# Culture supernatant proteins of Vibrio coralliilyticus ATCC BAA-450: Δhcp1 mutant compared with wild type

Hcp is the tube protein of a type VI secretion system, and without it the machine cannot fire. Deleting hcp1 in Vibrio coralliilyticus strain ATCC BAA-450 therefore inactivates T6SS1, the system the bacterium uses to kill competing bacteria. Proteins in the filtered culture medium of the mutant were compared with those of the wild type to find which proteins depend on T6SS1 for secretion.

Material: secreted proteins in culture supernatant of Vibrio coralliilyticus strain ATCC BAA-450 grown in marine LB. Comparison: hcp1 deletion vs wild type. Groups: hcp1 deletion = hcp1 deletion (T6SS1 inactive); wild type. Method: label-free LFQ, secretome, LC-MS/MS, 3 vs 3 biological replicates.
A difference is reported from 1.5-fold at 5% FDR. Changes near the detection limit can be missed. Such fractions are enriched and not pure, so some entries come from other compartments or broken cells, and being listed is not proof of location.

Of 883 proteins compared, none was higher and 11 lower in “hcp1 deletion” than in “wild type”.

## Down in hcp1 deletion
WP_006961152.1 (Hcp family type VI secretion system effector): 1400x, 3/3 agree, q=8e-07; WP_006961151.1 (type VI secretion system tip protein TssI/VgrG): 760x, 3/3 agree, q=0.009; WP_006961879.1 (hypothetical protein): 530x, 3/3 agree, q=2e-05; WP_039952215.1 (DUF4150 domain-containing protein): 400x, 3/3 agree, q=0.002; UPI0001B95849: 290x, 3/3 agree, q=7e-07; WP_006962196.1 (hypothetical protein): 170x, 3/3 agree, q=0.0005; WP_006961158.1 (hypothetical protein): 68x, 3/3 agree, q=5e-06; WP_006961156.1 (OmpA family protein): 65x, 3/3 agree, q=1e-06; WP_039951132.1 (S-type pyocin domain-containing protein): 30x, 2/2 agree, q=0.03.

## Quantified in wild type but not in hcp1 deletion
WP_006959208.1 (AHH domain-containing protein): 3/3 replicates; WP_006961831.1 (hypothetical protein): 3/3 replicates.

All eleven proteins that pass the test are lower in the mutant. They include the T6SS1 structural proteins Hcp and VgrG, a DUF4150 (PAAR-like) protein, an OmpA-family peptidoglycan-binding protein, an S-type pyocin domain toxin and an AHH nuclease-domain protein, the expected cargo of an antibacterial T6SS. The very large fold changes arise because these proteins fall to near the detection limit in the mutant, and the Hcp-family protein is likely the product of the deleted gene itself.